**Uncharacterized protein (PF3D7_0618200), Plasmodium falciparum [C6KT22]**

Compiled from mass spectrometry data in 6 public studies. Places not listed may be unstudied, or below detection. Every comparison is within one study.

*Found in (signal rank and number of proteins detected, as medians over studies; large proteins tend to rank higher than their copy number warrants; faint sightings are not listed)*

• cultured cells [rank 430 of 3800 (2 studies, 370 to 490)]
• asexual blood stage (Plasmodium falciparum with Homo sapiens) [rank 700 of 5900 (1 study)]
• stage V gametocytes [rank 690 of 2300 (1 study)]
• gametocytes [rank 1400 of 4300 (1 study)]
• cultured cells (Plasmodium falciparum with Homo sapiens) [rank 1400 of 2500 (1 study)]

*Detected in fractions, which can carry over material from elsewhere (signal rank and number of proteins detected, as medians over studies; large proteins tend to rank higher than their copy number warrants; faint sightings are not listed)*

• gametocytes, 45-60% sucrose fraction [rank 260 of 1700 (1 study)]
• gametocytes, 35-45% sucrose fraction [rank 300 of 1700 (1 study)]
• gametocytes, 25-35% sucrose fraction [rank 320 of 1600 (1 study)]

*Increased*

• DPL deletion vs wild type, day 9, in Plasmodium falciparum IGP2 gametocytes in cultured human red blood cells: 1.9-fold (n=4)